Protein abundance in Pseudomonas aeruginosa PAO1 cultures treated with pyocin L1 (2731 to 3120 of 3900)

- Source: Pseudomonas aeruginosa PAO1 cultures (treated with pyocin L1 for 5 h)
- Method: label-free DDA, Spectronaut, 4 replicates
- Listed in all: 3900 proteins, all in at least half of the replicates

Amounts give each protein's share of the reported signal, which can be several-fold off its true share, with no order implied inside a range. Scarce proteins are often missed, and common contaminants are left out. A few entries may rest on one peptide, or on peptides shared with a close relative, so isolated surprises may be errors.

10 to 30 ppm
gene	protein id	description
ada	Q9I1Z7	O6-methylguanine-DNA methyltransferase
aguR	Q9I6J7	Transcriptional regulator AguR
allA	Q9I3J9	Ureidoglycolate lyase
ampC	P24735	Beta-lactamase
ampD	G3XCW9	1,6-anhydro-N-acetylmuramyl-L-alanine amidase AmpD
antC	Q9I0W8	Anthranilate dioxygenase reductase
aph	Q9HWR2	Aminoglycoside 3'-phosphotransferase
aphA	Q9I3T5	Acetylpolyamine amidohydrolase 1
aphB	Q9I6H0	Acetylpolyamine amidohydrolase 2
aprE	Q03025	Alkaline protease secretion protein AprE
atuC	Q9HZV9	Geranyl-CoA carboxylase, beta-subunit
bfiR	Q9HWI5	BfiR
bglX	Q9I311	beta-glucosidase
braB	P19072	Branched-chain amino acid transport system 2 carrier protein
carP	Q9I6G4	Calcium-regulated beta-propeller protein CarP
cbrA	Q9HV74	histidine kinase
ccmE	Q9I3N3	Cytochrome c-type biogenesis protein CcmE
ccmF	Q9I3N2	Cytochrome c-type biogenesis protein CcmF
cheR2	Q9I6V7	Chemotaxis protein methyltransferase 2
cifR	Q9HZR6	CifR
cobB1	Q9I4L0	NAD-dependent protein deacylase 1
cobM	Q9HZP9	Precorrin-4 C(11)-methyltransferase
creC	Q9I654	histidine kinase
cynR	Q9I261	Transcriptional regulator CynR
cynS	Q9I263	Cyanate hydratase
cysZ	Q9I595	Sulfate transporter CysZ
dadA2	Q9HU99	D-amino acid dehydrogenase 2
dctB	Q9HU20	C4-dicarboxylate transport sensor protein DctB
dgcB	Q9HTG5	DgcB, Dimethylglycine catabolism
estX	Q9I2W8	EstX
fdx	Q51383	2Fe-2S ferredoxin
flgD	Q9I4Q0	Basal-body rod modification protein FlgD
folE1	Q9HYG8	GTP cyclohydrolase 1 1
gbuR	Q9I3S2	GbuR
glpE	Q9I5U8	Thiosulfate sulfurtransferase GlpE
hasE	Q9HYJ9	Membrane fusion protein (MFP) family protein
hisE	Q9HUB6	Phosphoribosyl-ATP pyrophosphatase
hmuV	O68877	Hemin import ATP-binding protein HmuV
hpcG	Q9HWQ4	2-oxo-hept-3-ene-1,7-dioate hydratase
kdpD	Q9I389	histidine kinase
kptA	Q9I778	Probable RNA 2'-phosphotransferase
kup	Q9I540	Probable potassium transport system protein Kup
ligD	Q9I1X7	Multifunctional non-homologous end joining protein LigD
metE	P57703	5-methyltetrahydropteroyltriglutamate--homocysteine methyltransferase
mexD	Q9HVI9	Efflux pump membrane transporter
mltD	Q9I2T2	Membrane-bound lytic murein transglycosylase D
moaA2	Q9I3K7	GTP 3',8-cyclase 2
mobA	O68799	Molybdenum cofactor guanylyltransferase
mraZ	Q9HVZ4	Transcriptional regulator MraZ
mtlZ	Q9I1D4	Fructokinase
nadD	Q9HX21	Probable nicotinate-nucleotide adenylyltransferase
nalC	Q9HXS0	NalC
nfxB	P32265	HTH-type transcriptional regulator NfxB
nhaB	Q9I2S5	Na(+)/H(+) antiporter NhaB
nirN	Q9I609	Dihydro-heme d1 dehydrogenase
nmoR	Q9HWH8	HTH-type transcriptional regulator NmoR
norB	Q59647	Nitric oxide reductase subunit B
nqrB	Q9HZK7	Na(+)-translocating NADH-quinone reductase subunit B
nth	Q9HYB4	Endonuclease III
ntrB	Q9HU60	Sensory histidine kinase/phosphatase NtrB
ogt	Q9I4X4	Methylated-DNA--protein-cysteine methyltransferase
PA0028	Q9I7A2	Lipoprotein
PA0047	Q9I785	Lipoprotein
PA0049	Q9I783	Uncharacterized protein PA0049
PA0061	Q9I771	Lipoprotein
PA0072	Q9I760	Uncharacterized protein
PA0089	Q9I743	Type VI secretion system baseplate subunit TssG
PA0120	Q9I712	Probable transcriptional regulator
PA0123	Q9I709	Probable transcriptional regulator
PA0164	Q9I6W8	Probable gamma-glutamyltranspeptidase
PA0169	Q9I6W3	diguanylate cyclase
PA0170	Q9I6W2	SiaC family regulatory phosphoprotein domain-containing protein
PA0172	Q9I6W0	HAMP domain-containing protein
PA0243	Q9I6P5	Probable transcriptional regulator
PA0268	Q9I6M2	Probable transcriptional regulator
PA0279	Q9I6L1	Probable transcriptional regulator
PA0309	Q9I6I2	DUF2059 domain-containing protein
PA0351	Q9I6E2	Phosphoesterase
PA0367	Q9I6C7	Probable transcriptional regulator
PA0391	Q9I6A4	Dynamin N-terminal domain-containing protein
PA0457	Q9I661	Putative ATP-dependent zinc protease domain-containing protein
PA0458	Q9I660	Probable major facilitator superfamily (MFS) transporter
PA0477	Q9I641	Probable transcriptional regulator
PA0479	Q9I639	Probable transcriptional regulator
PA0483	Q9I635	Probable acetyltransferase
PA0535	Q9I601	Probable transcriptional regulator
PA0543	Q9I5Z3	Polyhydroxybutyrate depolymerase
PA0554	Q9I5Y2	C-type lysozyme inhibitor domain-containing protein
PA0557	Q9I5X9	SnoaL-like domain-containing protein
PA0561	Q9I5X5	Uncharacterized protein
PA0583	Q9I5V4	2-amino-4-hydroxy-6-hydroxymethyldihydropteridine pyrophosphokinase
PA0599	Q9I5T9	DUF3530 family protein
PA0620	G3XD71	Probable bacteriophage protein
PA0656	Q9I5R5	Probable HIT family protein
PA0716	Q9I5L2	AAA+ ATPase domain-containing protein
PA0720	Q9I5K8	Helix destabilizing protein of bacteriophage Pf1
PA0729	Q9I5J9	Type II toxin-antitoxin system RelE/ParE family toxin
PA0739	Q9I5J0	Probable transcriptional regulator
PA0754	Q9I5H5	Tripartite tricarboxylate transporter substrate binding protein
PA0757	Q9I5H2	histidine kinase
PA0791	Q9I5E7	Probable transcriptional regulator
PA0847	Q9I594	Diguanylate cyclase
PA0868	Q9I573	Prokaryotic-type class I peptide chain release factors domain-containing protein
PA0877	Q9I568	Probable transcriptional regulator
PA0906	Q9I551	Probable transcriptional regulator
PA0925	Q9I532	DUF306 domain-containing protein
PA0942	Q9I516	HTH-type transcriptional regulator MgrA
PA1040	Q9I4T4	Class I SAM-dependent methyltransferase
PA1046	Q9I4S8	Beta-agarase
PA1050	Q9I4S4	CdaR family transcriptional regulator
PA1116	Q9I4L9	S1 motif domain-containing protein
PA1126	Q9I4K9	DUF4234 domain-containing protein
PA1141	Q9I4J4	Probable transcriptional regulator
PA1142	Q9I4J3	Probable transcriptional regulator
PA1158	Q9I4H9	histidine kinase
PA1181	Q9I4F7	Diguanylate cyclase
PA1182	Q9I4F6	Probable transcriptional regulator
PA1195	Q9I4E3	N(G),N(G)-dimethylarginine dimethylaminohydrolase
PA1221	Q9I4B7	Carrier domain-containing protein
PA1235	Q9I4A3	Probable transcriptional regulator
PA1244	Q9I494	LasR-specific antiactivator QslA domain-containing protein
PA1253	Q9I491	Probable semialdehyde dehydrogenase
PA1263	Q9I481	HTH cro/C1-type domain-containing protein
PA1269	Q9I475	Probable transcriptional regulator
PA1271	Q9I473	Probable tonB-dependent receptor
PA1283	Q9I461	Probable transcriptional regulator
PA1285	Q9I459	Probable transcriptional regulator
PA1296	Q9I448	Probable 2-hydroxyacid dehydrogenase
PA1305	Q9I439	MFS transporter
PA1330	Q9I414	Probable short-chain dehydrogenase
PA1334	Q9I410	Probable oxidoreductase
PA1343	Q9I401	Sn-glycerol-3-phosphate transporter
PA1349	Q9I3Z5	YCII-related domain-containing protein
PA1358	Q9I3Y6	PhnB-like domain-containing protein
PA1401	Q9I3U3	Ester cyclase
PA1407	Q9I3T7	S-adenosylmethionine-dependent methyltransferase domain-containing protein
PA1440	Q9I3Q7	YecA family protein
PA1450	Q9I3Q1	TPM domain-containing protein
PA1472	Q9I3P0	N-acetyltransferase domain-containing protein
PA1487	Q9I3M5	ATP:glycerol 3-phosphotransferase
PA1517	Q9I3J6	NodB homology domain-containing protein
PA1518	Q9I3J5	5-hydroxyisourate hydrolase
PA1535	Q9I3H8	Probable acyl-CoA dehydrogenase
PA1536	Q9I3H7	UPF0167 protein PA1536
PA1571	Q9I3E6	Multifunctional fatty acid oxidation complex subunit alpha
PA1572	Q9I3E5	ATP-NAD kinase
PA1602	Q9I3B9	Probable oxidoreductase
PA1619	Q9I3A3	Probable transcriptional regulator
PA1630	Q9I392	Probable transcriptional regulator
PA1631	Q9I391	Probable acyl-CoA dehydrogenase
PA1656	Q9I369	ImpA N-terminal domain-containing protein
PA1732	Q9I305	Transglutaminase-like domain-containing protein
PA1737	Q9I300	Probable 3-hydroxyacyl-CoA dehydrogenase
PA1738	Q9I2Z9	Probable transcriptional regulator
PA1819	Q9I2S6	Arginine/agmatine antiporter
PA1836	Q9I2Q9	Probable transcriptional regulator
PA1841	Q9I2Q4	YbaK/aminoacyl-tRNA synthetase-associated domain-containing protein
PA1842	Q9I2Q3	DUF469 domain-containing protein
PA1853	Q9I2P2	Probable transcriptional regulator
PA1875	Q9I2M2	Probable outer membrane protein
PA2019	G3XD21	Resistance-Nodulation-Cell Division (RND) multidrug efflux membrane fusion protein
PA2028	Q9I287	Probable transcriptional regulator
PA2040	Q9I275	Probable glutamine synthetase
PA2049	Q9I266	Alkaline phosphatase family protein
PA2056	Q9I259	Probable transcriptional regulator
PA2072	Q9I243	Bifunctional diguanylate cyclase/phosphodiesterase
PA2076	Q9I239	Probable transcriptional regulator
PA2082	Q9I233	Probable transcriptional regulator
PA2096	Q9I219	Probable transcriptional regulator
PA2117	Q9I1Z8	ATPase
PA2120	Q9I1Z5	SnoaL-like domain-containing protein
PA2126	Q9I1Y9	ParB/Sulfiredoxin domain-containing protein
PA2161	Q9I1V4	DUF2934 domain-containing protein
PA2167	Q9I1U8	DUF3182 family protein
PA2176	Q9I1T9	NAD-dependent epimerase
PA2196	Q9I1S1	Probable transcriptional regulator
PA2198	Q9I1R9	ABM domain-containing protein
PA2218	Q01609	Uncharacterized protein PA2218
PA2230	Q9I1N9	Transglycosylase SLT domain-containing protein
PA2369	Q9I1B0	Type VI secretion system baseplate subunit TssF
PA2393	Q9I187	Probable dipeptidase
PA2402	Q9I179	Probable non-ribosomal peptide synthetase
PA2407	Q9I174	Probable adhesion protein
PA2414	Q9I167	L-sorbosone dehydrogenase
PA2419	Q9I162	Probable hydrolase
PA2423	Q9I158	Bro-N domain-containing protein
PA2430	Q9I152	RND efflux pump membrane fusion protein barrel-sandwich domain-containing protein
PA2461	Q9I121	Pentapeptide repeat-containing protein
PA2481	Q9I101	Cytochrome c domain-containing protein
PA2502	Q9I0Y0	Protein kinase domain-containing protein
PA2538	Q9I0U6	Transmembrane protein
PA2547	Q9I0T7	Probable transcriptional regulator
PA2556	Q9I0S8	Probable transcriptional regulator
PA2566	Q9I0R9	FAD/NAD(P)-binding domain-containing protein
PA2583	Q9I0Q3	histidine kinase
PA2594	Q9I0P3	Solute-binding protein family 3/N-terminal domain-containing protein
PA2603	Q9I0N4	Probable thiosulfate sulfurtransferase
PA2630	Q9I0K8	JmjC domain-containing protein
PA2633	Q9I0K5	Uncharacterized protein
PA2666	Q9I0H2	6-carboxy-5,6,7,8-tetrahydropterin synthase
PA2698	Q9I0E4	Probable hydrolase
PA2708	Q9I0D4	DUF748 domain-containing protein
PA2718	Q9I0C4	HTH-type transcriptional regulator CueR
PA2736	Q9I0A6	Uncharacterized protein
PA2753	Q9I090	Acetyl-CoA carboxylase alpha subunit
PA2766	Q9I077	Probable transcriptional regulator
PA2789	Q9I054	Transmembrane protein
PA2802	Q9I041	Probable transcriptional regulator
PA2824	Q9I019	histidine kinase
PA2834	Q9I009	Probable transcriptional regulator
PA2860	Q9HZY4	Class I SAM-dependent methyltransferase
PA2872	Q9HZX4	CHAD domain-containing protein
PA2894	Q9HZV3	Translation initiation factor 2
PA2896	Q9HZV1	Probable sigma-70 factor, ECF subfamily
PA2899	Q9HZU8	Probable transcriptional regulator
PA2901	Q9HZU6	DUF4398 domain-containing protein
PA2902	Q9HZU5	Solute-binding protein family 3/N-terminal domain-containing protein
PA2906	Q9HZU1	Probable oxidoreductase
PA2918	Q9HZS9	Probable short-chain dehydrogenase
PA2927	Q9HZS0	Alpha/beta hydrolase
PA2956	Q9HZP2	Radical SAM core domain-containing protein
PA3034	Q9HZH4	Probable transcriptional regulator
PA3055	Q9HZF3	XRE family transcriptional regulator
PA3073	Q9HZD5	VWFA domain-containing protein
PA3076	Q9HZD2	PET hydrolase-like domain-containing protein
PA3077	Q9HZD1	Probable two-component response regulator
PA3078	Q9HZD0	histidine kinase
PA3080	Q9HZC8	Photosynthesis system II assembly factor Ycf48/Hcf136-like domain-containing protein
PA3086	Q9HZC2	Rhomboid family intramembrane serine protease
PA3211	Q9HZ29	Probable permease of ABC transporter
PA3236	Q9HZ04	Probable glycine betaine-binding protein
PA3239	Q9HZ01	VacJ family lipoprotein
PA3241	Q9HYZ9	PNPLA domain-containing protein
PA3248	Q9HYZ2	N-acetyltransferase domain-containing protein
PA3249	Q9HYZ1	Probable transcriptional regulator
PA3272	Q9HYW9	Probable ATP-dependent DNA helicase
PA3276	Q9HYW5	Uncharacterized protein
PA3277	Q9HYW4	Probable short-chain dehydrogenase
PA3287	Q9HYV6	Putative ankyrin repeat protein PA3287
PA3306	Q9HYT8	Fe2OG dioxygenase domain-containing protein
PA3321	Q9HYS4	Probable transcriptional regulator
PA3338	Q9HYQ7	SelT/SelW/SelH family protein
PA3342	Q9HYQ3	DUF2804 domain-containing protein
PA3350	Q9HYP6	Flagella basal body P-ring formation protein FlgA
PA3421	Q9HYI4	DUF1329 domain-containing protein
PA3515	Q9HY94	Uncharacterized protein
PA3566	Q9HY51	ABM domain-containing protein
PA3598	Q9HY28	CN hydrolase domain-containing protein
PA3649	Q9HXY3	Putative zinc metalloprotease PA3649
PA3660	Q9HXX9	Probable sodium/hydrogen antiporter
PA3678	Q9HXW2	Probable transcriptional regulator
PA3698	Q9HXU2	Lipoprotein
PA3756	Q9HXN9	L,D-TPase catalytic domain-containing protein
PA3796	Q9HXK1	DUF937 domain-containing protein
PA3808	Q51384	Uncharacterized protein PA3808
PA3845	Q9HXG1	Probable transcriptional regulator
PA3847	Q9HXF9	SRPBCC family protein
PA3866	Q9HXE0	Pyocin protein
PA3907	Q9HXA6	Tox-REase-5 domain-containing protein
PA3934	Q9HX82	Oligopeptide transporter, OPT family
PA3943	Q9HX73	SagB/ThcOx family dehydrogenase
PA3951	Q9HX65	NYN domain-containing protein
PA3969	Q9HX47	Metallo-beta-lactamase domain-containing protein
PA3983	Q9HX36	Magnesium and cobalt efflux protein CorC
PA4016	Q9HX11	Peptidase C13
PA4064	Q9HWW4	Probable ATP-binding component of ABC transporter
PA4108	Q9HWS0	Cyclic di-GMP phosphodiesterase PA4108
PA4111	Q9HWR9	Ribosomal protein S3AE
PA4118	G3XD59	Periplasmic protein-like protein
PA4128	Q9HWQ3	HpcH/HpaI aldolase/citrate lyase domain-containing protein
PA4139	Q9HWP2	Uncharacterized protein
PA4143	Q9HWN8	Probable toxin transporter
PA4174	Q9HWK7	Probable transcriptional regulator
PA4183	Q9HWJ8	VOC family protein
PA4218	Q9HWG8	Probable transporter
PA4299	Q9HWA1	TPR repeat-containing protein PA4299
PA4319	Q9HW82	Stage II sporulation protein M
PA4330	Q9HW71	Probable enoyl-CoA hydratase/isomerase
PA4331	Q9HW70	Probable ferredoxin reductase
PA4359	Q9HW42	Ferrous iron transporter FeoA-like domain-containing protein
PA4379	Q9HW23	Methyltransferase domain-containing protein
PA4384	Q9HW18	Chromosome partitioning protein ParB
PA4390	Q9HW14	Peptide chain release factor RF-3
PA4424	Q9HVZ1	UPF0102 protein PA4424
PA4436	Q9HVX9	Probable transcriptional regulator
PA4490	Q9HVT1	Uncharacterized protein PA4490
PA4499	Q9HVS2	Probable transcriptional regulator
PA4503	Q9HVR8	Probable permease of ABC transporter
PA4516	Q9HVQ6	Sel1 repeat family protein
PA4580	Q9HVK4	NADAR domain-containing protein
PA4582	Q9HVK2	Band 7 domain-containing protein
PA4616	Q9HVH5	Probable c4-dicarboxylate-binding protein
PA4618	Q9HVH3	XdhC family protein
PA4634	Q9HVF7	Abasic site processing protein
PA4653	Q9HVD9	Spore coat protein U/FanG domain-containing protein
PA4677	Q9HVB8	Dipeptidase
PA4718	Q9HV80	SecDF P1 head subdomain domain-containing protein
PA4734	Q9HV65	ER-bound oxygenase mpaB/mpaB'/Rubber oxygenase catalytic domain-containing protein
PA4831	Q9HUX9	Probable transcriptional regulator
PA4853	Q9HUW0	Putative Fis-like DNA-binding protein
PA4863	Q9HUV0	N-acetyltransferase domain-containing protein
PA4887	Q9HUS6	Probable major facilitator superfamily (MFS) transporter
PA4906	Q9HUQ7	Probable transcriptional regulator
PA4914	Q9HUP9	Probable transcriptional regulator
PA4928	Q9HUN6	UPF0313 protein PA4928
PA4933	Q9HUN1	Transmembrane protein
PA4968	Q9HUJ7	Esterase
PA4987	Q9HUH8	Probable transcriptional regulator
PA5071	Q9HUB2	Ribosomal RNA small subunit methyltransferase E
PA5094	Q9HU89	Quaternary amine transport ATP-binding protein
PA5104	Q9HU79	HutD family protein
PA5121	Q9HU63	Mechanosensitive ion channel family protein
PA5122	Q9HU62	DUF4124 domain-containing protein
PA5139	Q9HU45	Solute-binding protein family 3/N-terminal domain-containing protein
PA5150	Q9HU34	Probable short-chain dehydrogenase
PA5154	Q9HU30	Probable permease of ABC transporter
PA5183	Q9HU06	Glycine zipper domain-containing protein
PA5189	Q9HU00	Probable transcriptional regulator
PA5218	Q9HTX2	Probable transcriptional regulator
PA5228	Q9HTW2	5-formyltetrahydrofolate cyclo-ligase
PA5230	Q9HTW0	Probable permease of ABC transporter
PA5266	Q9HTT3	Gp5/Type VI secretion system Vgr protein OB-fold domain-containing protein
PA5270	Q9HTT0	Solute-binding protein family 3/N-terminal domain-containing protein
PA5286	Q9HTR8	YjbQ family protein
PA5333	Q9HTM4	DUF4870 domain-containing protein
PA5347	Q9HTL1	Helicase
PA5362	Q9HTJ8	HlyC/CorC family transporter
PA5401	Q9HTG3	Electron transfer flavoprotein alpha/beta-subunit N-terminal domain-containing protein
PA5430	Q9HTD6	Sulphur transport domain-containing protein
PA5437	Q9HTC9	Probable transcriptional regulator
PA5445	Q9HTC2	Probable coenzyme A transferase
PA5464	Q9HTA6	DUF4105 domain-containing protein
PA5477	Q9HT93	DUF2914 domain-containing protein
PA5481	Q9HT89	Uncharacterized protein PA5481
PA5529	Q9HT44	Probable sodium/proton antiporter
PA5547	Q9HT27	HAD-IB family hydrolase
panB1	Q9I3C3	3-methyl-2-oxobutanoate hydroxymethyltransferase 1
panD	Q9HV68	Aspartate 1-decarboxylase
panE	Q9HW09	2-dehydropantoate 2-reductase
pauA	Q9I4V6	Pimeloyl-CoA synthetase
pcaQ	Q9I6Y0	Transcriptional regulator PcaQ
pchP	Q9HTR2	Phosphorylcholine phosphatase
phnW	Q9I434	2-aminoethylphosphonate--pyruvate transaminase
phr	Q9HVD2	Deoxyribodipyrimidine photolyase
phzA2	Q9I2J9	Phenazine biosynthesis protein PhzA2
pilK	G3XCT5	protein-glutamate O-methyltransferase
pirA	Q9I527	Ferric enterobactin receptor PirA
pitA	Q9HUU7	L-methionine sulfoximine/L-methionine sulfone acetyltransferase
plpD	Q9HYQ6	Patatin-like protein, PlpD
pmpM	Q9I3Y3	Multidrug resistance protein PmpM
pmrA	Q9HV32	Response regulator protein PmrA
pntB	Q9I6T9	NAD(P) transhydrogenase subunit beta
potA2	Q9HY19	Spermidine/putrescine import ATP-binding protein PotA 2
poxA	Q9HT60	AB hydrolase-1 domain-containing protein
pra	G3XDA9	Protein activator
pvdH	Q9I168	L-2,4-diaminobutyrate:2-ketoglutarate 4-aminotransferase, PvdH
pvdR	Q9I191	Pyoverdine export membrane fusion protein PvdR
pxpA1	Q9I626	5-oxoprolinase subunit A 1
rbsB	Q9I2F8	D-ribose/D-allose-binding protein
recF	Q9I7C3	DNA replication and repair protein RecF
recJ	Q9HXR7	Single-stranded-DNA-specific exonuclease RecJ
rlmF	Q9HXG4	Ribosomal RNA large subunit methyltransferase F
rnfC	Q9HYB8	Ion-translocating oxidoreductase complex subunit C
rnfG	Q9HYB6	Ion-translocating oxidoreductase complex subunit G
rocA1	Q9HX68	Two-component response regulator RocA1
roxS	Q9HVS7	histidine kinase
rsmJ	Q9HXW0	Ribosomal RNA small subunit methyltransferase J
rtcR	Q9HVK3	Transcriptional regulator RtcR
sbcD	Q9HWB9	Nuclease SbcCD subunit D
scpA	Q9HZ42	Segregation and condensation protein A
selB	Q9HV02	Selenocysteine-specific elongation factor
sigX	Q9I2W5	ECF sigma factor SigX
snr1	Q9HZH6	Cytochrome c Snr1
soxD	Q9HTE7	Sarcosine oxidase delta subunit
spuG	Q9I6I8	Polyamine transport protein PotH
stp1	Q9I355	Serine/threonine phosphoprotein phosphatase Stp1
thiL	Q9HWX7	Thiamine-monophosphate kinase
tilS	Q9HXZ3	tRNA(Ile)-lysidine synthase
tpbB	Q9I4L5	Diguanylate cyclase TpbB
tse1	Q9I2Q1	Peptidoglycan amidase Tse1
tyrS1	Q9HWP3	Tyrosine--tRNA ligase 1
ubiA	Q9HTK0	4-hydroxybenzoate octaprenyltransferase
ubiX	Q9HX08	Flavin prenyltransferase UbiX
uvrC	Q9I0Q1	UvrABC system protein C
vgrG2b	Q9I6M7	Type VI secretion system spike protein VgrG2b
wbpY	Q9HTB9	Glycosyltransferase WbpY
wbpZ	Q9HTC0	D-rhamnosyltransferase WbpZ
xcpW	Q00517	Type II secretion system protein J
xdhA	Q9I3I9	Xanthine dehydrogenase
xerD	Q9HXQ6	Tyrosine recombinase XerD